# Mus musculus Rgs13 (Regulator of G-protein signaling 13) [Q8K443]

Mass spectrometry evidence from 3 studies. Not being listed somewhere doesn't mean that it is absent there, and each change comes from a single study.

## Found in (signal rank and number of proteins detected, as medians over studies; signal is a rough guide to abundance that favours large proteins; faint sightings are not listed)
  mast cells | no. 2200 of 6600 (1 study)
  primary neurons | no. 6200 of 9200 (1 study)

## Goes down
  right ventricle of mice | Pkp2 conditional knockout vs control | 1.5x (n=5)